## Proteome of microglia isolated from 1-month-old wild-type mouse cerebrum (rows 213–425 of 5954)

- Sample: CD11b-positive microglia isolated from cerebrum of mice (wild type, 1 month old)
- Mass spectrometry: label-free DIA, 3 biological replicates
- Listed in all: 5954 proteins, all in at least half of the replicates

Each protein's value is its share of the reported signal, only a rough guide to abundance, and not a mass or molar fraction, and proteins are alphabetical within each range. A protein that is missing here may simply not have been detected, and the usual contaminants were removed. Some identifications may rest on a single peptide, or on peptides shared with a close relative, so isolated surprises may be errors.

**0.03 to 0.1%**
- Abca9, ATP-binding cassette sub-family A member 9 [Q8K449]
- Abracl, Costars family protein ABRACL [Q4KML4]
- Acat1, Acetyl-CoA acetyltransferase, mitochondrial [Q8QZT1]
- Actn4, Alpha-actinin-4 [P57780]
- Adh5, Alcohol dehydrogenase class-3 [P28474]
- Aif1, Allograft inflammatory factor 1 [O70200]
- Ak1, Adenylate kinase isoenzyme 1 [Q9R0Y5]
- Akr1a1, Aldo-keto reductase family 1 member A1 [Q9JII6]
- Alox5ap, Arachidonate 5-lipoxygenase-activating protein [P30355]
- Amph, Amphiphysin [Q7TQF7]
- Anp32b, Acidic leucine-rich nuclear phosphoprotein 32 family member B [Q9EST5]
- Anxa11, Annexin A11 [P97384]
- Anxa5, Annexin A5 [P48036]
- Ap1b1, AP-1 complex subunit beta-1 [O35643]
- Ap2m1, AP-2 complex subunit mu [P84091]
- Apbb1ip, Amyloid beta A4 precursor protein-binding family B member 1-interacting protein [Q8R5A3]
- Apex1, DNA repair nuclease/redox regulator APEX1 [P28352]
- Arhgdib, Rho GDP-dissociation inhibitor 2 [Q61599]
- Arhgef6, Rho guanine nucleotide exchange factor 6 [Q8K4I3]
- Arl8a, ADP-ribosylation factor-like protein 8A [Q8VEH3]
- Arpc3, Actin-related protein 2/3 complex subunit 3 [Q9JM76]
- Atox1, Copper transport protein ATOX1 [O08997]
- Atp1a2, Sodium/potassium-transporting ATPase subunit alpha-2 [Q6PIE5]
- Atp1b1, Sodium/potassium-transporting ATPase subunit beta-1 [P14094]
- Atp5f1c, ATP synthase F(1) complex subunit gamma, mitochondrial [Q91VR2]
- Atp5po, ATP synthase peripheral stalk subunit OSCP, mitochondrial [Q9DB20]
- Atp6v0d1, V-type proton ATPase subunit d 1 [P51863]
- Atp6v1b2, V-type proton ATPase subunit B, brain isoform [P62814]
- Blmh, Bleomycin hydrolase [Q8R016]
- Cbx3, Chromobox protein homolog 3 [P23198]
- Ccdc18, Coiled-coil domain-containing protein 18 [Q640L5]
- Cct3, T-complex protein 1 subunit gamma [P80318]
- Cct8, T-complex protein 1 subunit theta [P42932]
- Cd180, CD180 antigen [Q62192]
- Cd9, CD9 antigen [P40240]
- Cdk1, Cyclin-dependent kinase 1 [P11440]
- Ckmt1, Creatine kinase U-type, mitochondrial [P30275]
- Cmpk1, UMP-CMP kinase [Q9DBP5]
- Cox5a, Cytochrome c oxidase subunit 5A, mitochondrial [P12787]
- Cox6b1, Cytochrome c oxidase subunit 6B1 [P56391]
- Cox6c, Cytochrome c oxidase subunit 6C [Q9CPQ1]
- Cox7a2, Cytochrome c oxidase subunit 7A2, mitochondrial [P48771]
- Crmp1, Dihydropyrimidinase-related protein 1 [P97427]
- Csk, Tyrosine-protein kinase CSK [P41241]
- Cst3, Cystatin-C [P21460]
- Ctsl, Procathepsin L [P06797]
- Ctsz, Cathepsin Z [Q9WUU7]
- Cycs, Cytochrome c, somatic [P62897]
- Dbnl, Drebrin-like protein [Q62418]
- Dld, Dihydrolipoyl dehydrogenase, mitochondrial [O08749]
- Dock2, Dedicator of cytokinesis protein 2 [Q8C3J5]
- Dpysl3, Dihydropyrimidinase-related protein 3 [Q62188]
- Dst, Dystonin [Q91ZU6]
- Dync1h1, Cytoplasmic dynein 1 heavy chain 1 [Q9JHU4]
- Echs1, Enoyl-CoA hydratase, mitochondrial [Q8BH95]
- Eef1d, Elongation factor 1-delta [P57776]
- Eef1g, Elongation factor 1-gamma [Q9D8N0]
- Eif3j1, Eukaryotic translation initiation factor 3 subunit J-A [Q3UGC7]
- Erh, Enhancer of rudimentary homolog [P84089]
- Erp29, Endoplasmic reticulum resident protein 29 [P57759]
- Esd, S-formylglutathione hydrolase [Q9R0P3]
- Etfb, Electron transfer flavoprotein subunit beta [Q9DCW4]
- Ewsr1, RNA-binding protein EWS [Q61545]
- F11r, Junctional adhesion molecule A [O88792]
- F13a1, Coagulation factor XIII A chain [Q8BH61]
- Fcgr1, High affinity immunoglobulin gamma Fc receptor I [P26151]
- Fcgr3, Low affinity immunoglobulin gamma Fc region receptor III [P08508]
- Fis1, Mitochondrial fission 1 protein [Q9CQ92]
- Fkbp2, Peptidyl-prolyl cis-trans isomerase FKBP2 [P45878]
- G6pdx, Glucose-6-phosphate 1-dehydrogenase X [Q00612]
- Gfap, Glial fibrillary acidic protein [P03995]
- Glod4, Glyoxalase domain-containing protein 4 [Q9CPV4]
- Gmpr2, GMP reductase 2 [Q99L27]
- Gnai2, Guanine nucleotide-binding protein G(i) subunit alpha-2 [P08752]
- Gnas, Guanine nucleotide-binding protein G(s) subunit alpha isoforms short [P63094]
- Gpd1l, Glycerol-3-phosphate dehydrogenase 1-like protein [Q3ULJ0]
- Gpi, Glucose-6-phosphate isomerase [P06745]
- Gstp1, Glutathione S-transferase P 1 [P19157]
- Hadha, Trifunctional enzyme subunit alpha, mitochondrial [Q8BMS1]
- Heatr3, HEAT repeat-containing protein 3 [Q8BQM4]
- Hint1, Adenosine 5'-monophosphoramidase HINT1 [P70349]
- Hk1, Hexokinase-1 [P17710]
- Hk2, Hexokinase-2 [O08528]
- Hk3, Hexokinase-3 [Q3TRM8]
- Hnrnpa1, Heterogeneous nuclear ribonucleoprotein A1 [P49312]
- Hnrnpab, Heterogeneous nuclear ribonucleoprotein A/B [Q99020]
- Hnrnpc, Heterogeneous nuclear ribonucleoproteins C1/C2 [Q9Z204]
- Hnrnpf, Heterogeneous nuclear ribonucleoprotein F [Q9Z2X1]
- Hnrnph1, Heterogeneous nuclear ribonucleoprotein H [O35737]
- Hpgds, Hematopoietic prostaglandin D synthase [Q9JHF7]
- Hprt1, Hypoxanthine-guanine phosphoribosyltransferase [P00493]
- Hsp90aa1, Heat shock protein HSP 90-alpha [P07901]
- Hspa4, Heat shock 70 kDa protein 4 [Q61316]
- Idh1, Isocitrate dehydrogenase [NADP] cytoplasmic [O88844]
- Idh2, Isocitrate dehydrogenase [NADP], mitochondrial [P54071]
- Idh3a, Isocitrate dehydrogenase [NAD] subunit alpha, mitochondrial [Q9D6R2]
- Il16, Pro-interleukin-16 [O54824]
- Ilk, Scaffold protein ILK [O55222]
- Impa1, Inositol monophosphatase 1 [O55023]
- Inpp5d, Phosphatidylinositol 3,4,5-trisphosphate 5-phosphatase 1 [Q9ES52]
- Itga6, Integrin alpha-6 [Q61739]
- Itgb1, Integrin beta-1 [P09055]
- Itgb6, Integrin beta-6 [Q9Z0T9]
- Kmt2c, Histone-lysine N-methyltransferase 2C [Q8BRH4]
- Kpnb1, Importin subunit beta-1 [P70168]
- Lamp1, Lysosome-associated membrane glycoprotein 1 [P11438]
- Lap3, Cytosol aminopeptidase [Q9CPY7]
- Lgmn, Legumain [O89017]
- Lta4h, Leukotriene A-4 hydrolase [P24527]
- Lyn, Tyrosine-protein kinase Lyn [P25911]
- M6pr, Cation-dependent mannose-6-phosphate receptor [P24668]
- Map4, Microtubule-associated protein 4 [P27546]
- Mapk1, Mitogen-activated protein kinase 1 [P63085]
- Mapre1, Microtubule-associated protein RP/EB family member 1 [Q61166]
- Mif, Macrophage migration inhibitory factor [P34884]
- Mlec, Malectin [Q6ZQI3]
- Mob1a, MOB kinase activator 1A [Q921Y0]
- Mpi, Mannose-6-phosphate isomerase [Q924M7]
- Myl6, Myosin light polypeptide 6 [Q60605]
- Naga, Alpha-N-acetylgalactosaminidase [Q9QWR8]
- Nars1, Asparagine--tRNA ligase, cytoplasmic [Q8BP47]
- Nono, Non-POU domain-containing octamer-binding protein [Q99K48]
- Oxct1, Succinyl-CoA:3-ketoacid coenzyme A transferase 1, mitochondrial [Q9D0K2]
- P4hb, Protein disulfide-isomerase [P09103]
- Pafah1b1, Platelet-activating factor acetylhydrolase IB subunit beta [P63005]
- Pcbp1, Poly(rC)-binding protein 1 [P60335]
- Pdhb, Pyruvate dehydrogenase E1 component subunit beta, mitochondrial [Q9D051]
- Pdia6, Protein disulfide-isomerase A6 [Q922R8]
- Pea15, Astrocytic phosphoprotein PEA-15 [Q62048]
- Pgd, 6-phosphogluconate dehydrogenase, decarboxylating [Q9DCD0]
- Pgls, 6-phosphogluconolactonase [Q9CQ60]
- Phb1, Prohibitin 1 [P67778]
- Picalm, Phosphatidylinositol-binding clathrin assembly protein [Q7M6Y3]
- Pip4k2a, Phosphatidylinositol 5-phosphate 4-kinase type-2 alpha [O70172]
- Pld3, 5'-3' exonuclease PLD3 [O35405]
- Plek, Pleckstrin [Q9JHK5]
- Ppp1ca, Serine/threonine-protein phosphatase PP1-alpha catalytic subunit [P62137]
- Ppp1r7, Protein phosphatase 1 regulatory subunit 7 [Q3UM45]
- Ppp2ca, Serine/threonine-protein phosphatase 2A catalytic subunit alpha isoform [P63330]
- Ppp2r1a, Serine/threonine-protein phosphatase 2A 65 kDa regulatory subunit A alpha isoform [Q76MZ3]
- Prdx6, Peroxiredoxin-6 [O08709]
- Prkcsh, Glucosidase 2 subunit beta [O08795]
- Prps2, Ribose-phosphate pyrophosphokinase 2 [Q9CS42]
- Psma6, Proteasome subunit alpha type-6 [Q9QUM9]
- Psmb1, Proteasome subunit beta type-1 [O09061]
- Psmb8, Proteasome subunit beta type-8 [P28063]
- Ptbp1, Polypyrimidine tract-binding protein 1 [P17225]
- Ptges3, Prostaglandin E synthase 3 [Q9R0Q7]
- Q91V76, Ester hydrolase C11orf54 homolog
- Qki, KH domain-containing RNA-binding protein QKI [Q9QYS9]
- Rab1a, Ras-related protein Rab-1A [P62821]
- Rala, Ras-related protein Ral-A [P63321]
- Rcc2, Protein RCC2 [Q8BK67]
- Rnpep, Aminopeptidase B [Q8VCT3]
- Rpl10a, Large ribosomal subunit protein uL1 [P53026]
- Rpl13a, Large ribosomal subunit protein uL13 [P19253]
- Rpl14, Large ribosomal subunit protein eL14 [Q9CR57]
- Rpl22, Large ribosomal subunit protein eL22 [P67984]
- Rpl23a, Large ribosomal subunit protein uL23 [P62751]
- Rpl24, Large ribosomal subunit protein eL24 [Q8BP67]
- Rpl26, Large ribosomal subunit protein uL24 [P61255]
- Rpl35, Large ribosomal subunit protein uL29 [Q6ZWV7]
- Rpl36, Large ribosomal subunit protein eL36 [P47964]
- Rpl38, Large ribosomal subunit protein eL38 [Q9JJI8]
- Rpl7, Large ribosomal subunit protein uL30 [P14148]
- Rpl7a, Large ribosomal subunit protein eL8 [P12970]
- Rpl8, Large ribosomal subunit protein uL2 [P62918]
- Rplp0, Large ribosomal subunit protein uL10 [P14869]
- Rplp2, Large ribosomal subunit protein P2 [P99027]
- Rpn1, Dolichyl-diphosphooligosaccharide--protein glycosyltransferase subunit 1 [Q91YQ5]
- Rps10, Small ribosomal subunit protein eS10 [P63325]
- Rps12, Small ribosomal subunit protein eS12 [P63323]
- Rps15a, Small ribosomal subunit protein uS8 [P62245]
- Rps16, Small ribosomal subunit protein uS9 [P14131]
- Rps19, Small ribosomal subunit protein eS19 [Q9CZX8]
- Rps2, Small ribosomal subunit protein uS5 [P25444]
- Rps20, Small ribosomal subunit protein uS10 [P60867]
- Rps6ka3, Ribosomal protein S6 kinase alpha-3 [P18654]
- Rrbp1, Ribosome-binding protein 1 [Q99PL5]
- Rsu1, Ras suppressor protein 1 [Q01730]
- Rtn3, Reticulon-3 [Q9ES97]
- Rtn4, Reticulon-4 [Q99P72]
- Samhd1, Deoxynucleoside triphosphate triphosphohydrolase SAMHD1 [Q60710]
- Sdha, Succinate dehydrogenase [ubiquinone] flavoprotein subunit, mitochondrial [Q8K2B3]
- Septin7, Septin-7 [O55131]
- Sfpq, Splicing factor, proline- and glutamine-rich [Q8VIJ6]
- Sh3glb1, Endophilin-B1 [Q9JK48]
- Slc2a1, Solute carrier family 2, facilitated glucose transporter member 1 [P17809]
- Smap2, Stromal membrane-associated protein 2 [Q7TN29]
- Snap91, Clathrin coat assembly protein AP180 [Q61548]
- Snx2, Sorting nexin-2 [Q9CWK8]
- Snx3, Sorting nexin-3 [O70492]
- Sqor, Sulfide:quinone oxidoreductase, mitochondrial [Q9R112]
- Srgap2, SLIT-ROBO Rho GTPase-activating protein 2 [Q91Z67]
- Sri, Sorcin [Q6P069]
- Srm, Spermidine synthase [Q64674]
- Srsf3, Serine/arginine-rich splicing factor 3 [P84104]
- Stip1, Stress-induced-phosphoprotein 1 [Q60864]
- Sub1, Activated RNA polymerase II transcriptional coactivator p15 [P11031]
- Tardbp, TAR DNA-binding protein 43 [Q921F2]
- Tcp1, T-complex protein 1 subunit alpha [P11983]
- Tpd52, Tumor protein D52 [Q62393]
- Tpp1, Tripeptidyl-peptidase 1 [O89023]
- Tubb2b, Tubulin beta-2B chain [Q9CWF2]
- Twf2, Twinfilin-2 [Q9Z0P5]
- Ube2v1, Ubiquitin-conjugating enzyme E2 variant 1 [Q9CZY3]
- Uggt1, UDP-glucose:glycoprotein glucosyltransferase 1 [Q6P5E4]
- Ugt1a7, UDP-glucuronosyltransferase 1A7 [Q6ZQM8]
- Uqcrc1, Cytochrome b-c1 complex subunit 1, mitochondrial [Q9CZ13]
- Vav1, Proto-oncogene vav [P27870]
- Vkorc1, Vitamin K epoxide reductase complex subunit 1 [Q9CRC0]
- Vwa5a, von Willebrand factor A domain-containing protein 5A [Q99KC8]
- Ywhaq, 14-3-3 protein theta [P68254]